**Chlamydomonas reinhardtii Chlorophyll a-b binding protein, chloroplastic (CHLRE_06g285250v5)**

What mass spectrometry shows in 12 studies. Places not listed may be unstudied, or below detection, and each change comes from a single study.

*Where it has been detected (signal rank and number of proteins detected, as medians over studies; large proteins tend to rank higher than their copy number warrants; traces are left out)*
- cultured cells — rank 84 of 2700 (10 studies, middle half 38 to 340)

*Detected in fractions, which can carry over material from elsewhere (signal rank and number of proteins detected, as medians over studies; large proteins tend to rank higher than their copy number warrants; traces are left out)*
- cultured cells, thylakoid membranes — rank 9 of 1300 (1 study)
- cultured cells, lipid droplets — rank 21 of 390 (1 study)

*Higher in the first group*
- Chlamydomonas reinhardtii CC-4349 cells grown photoautotrophically; very low CO2 (24 h) vs high CO2, in CP12 deletion mutant: 2.3-fold (n=6)